rpt-5 (26S protease regulatory subunit 6A), Caenorhabditis elegans

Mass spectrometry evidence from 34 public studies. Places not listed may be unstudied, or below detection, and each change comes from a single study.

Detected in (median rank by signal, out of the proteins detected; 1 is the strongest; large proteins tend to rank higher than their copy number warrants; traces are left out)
whole body	no. 280 of 4900 (10 studies, middle half 230 to 460)
whole organism	no. 340 of 3800 (7 studies, 170 to 590)
gonad	no. 280 of 2500 (1 study)
whole animal	no. 450 of 4700 (4 studies, 250 to 540)
embryo	no. 330 of 1900 (1 study)
young adult	no. 470 of 3000 (4 studies, 380 to 690)
larva	no. 520 of 3300 (1 study)
dauer larva	no. 520 of 3100 (1 study)
gravid adult	no. 600 of 3400 (1 study)
L4 larva	no. 650 of 3800 (2 studies, 540 to 760)
intestine	no. 570 of 2100 (1 study)
whole worm	no. 500 of 1400 (1 study)
adult worm	no. 770 of 2100 (1 study)
germline	no. 470 of 720 (1 study)

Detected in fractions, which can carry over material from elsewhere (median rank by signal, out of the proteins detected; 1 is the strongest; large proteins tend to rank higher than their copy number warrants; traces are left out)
whole animal, insoluble fraction	no. 440 of 3900 (1 study)
whole animal, polysomes	no. 500 of 2900 (1 study)
whole-animal lysate, insoluble fraction	no. 480 of 2700 (1 study)
whole-animal lysate, soluble fraction	no. 650 of 4000 (1 study)
L4 larva, mitochondria	no. 790 of 5900 (1 study)

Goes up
insoluble fraction of lysate from non-synchronized hsp-17 deletion Caenorhabditis elegans heated at 37 °C | added Sip1 vs no added chaperone | 2-fold (n=4)
whole day 5 adult Caenorhabditis elegans worms | rpn-6 RNAi vs empty vector RNAi | 1.6-fold (n=3)

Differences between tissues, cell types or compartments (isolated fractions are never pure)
Caenorhabditis elegans | gonad vs intestine, single-worm tissue | 1.9-fold higher (n=6)
Caenorhabditis elegans | gonad vs intestine | 1.6-fold higher (n=3)